# SPAC19G12.05 – Uncharacterized mitochondrial carrier C19G12.05, Schizosaccharomyces pombe

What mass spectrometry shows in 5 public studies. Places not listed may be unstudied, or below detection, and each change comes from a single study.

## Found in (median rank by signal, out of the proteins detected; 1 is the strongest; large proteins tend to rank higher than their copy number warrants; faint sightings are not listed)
• cultured cells [#630 of 2400 (3 studies, 600 to 1100)]

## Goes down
• phosphate-free medium for 8 h vs before starvation [Schizosaccharomyces pombe whole-cell lysates]: 1.5-fold
• phosphate-free medium for 12 h vs before starvation [Schizosaccharomyces pombe whole-cell lysates]: 1.6-fold
• phosphate-free medium for 24 h vs before starvation [Schizosaccharomyces pombe whole-cell lysates]: 1.9-fold
• phosphate starvation for 12 h vs phosphate-replete medium [culture medium of Schizosaccharomyces pombe cells grown in defined synthetic medium for 12 h]: 2.4-fold (n=3)